**Drosophila melanogaster Plc21C (1-phosphatidylinositol 4,5-bisphosphate phosphodiesterase classes I and II)**

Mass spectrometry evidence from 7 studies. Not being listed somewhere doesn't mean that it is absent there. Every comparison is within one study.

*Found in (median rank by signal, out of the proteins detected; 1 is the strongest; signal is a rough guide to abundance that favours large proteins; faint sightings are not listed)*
* head	rank 820 of 4600 (4 studies, 480 to 1400)
* prepupa	rank 4100 of 6900 (1 study)

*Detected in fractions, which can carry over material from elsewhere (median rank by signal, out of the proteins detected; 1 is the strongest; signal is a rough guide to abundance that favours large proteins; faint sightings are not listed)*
* brain, mitochondria	rank 440 of 2000 (1 study)

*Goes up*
* lgl mutant vs wild type, at 18 h [heads of adult Drosophila melanogaster]: 2.2-fold (n=3)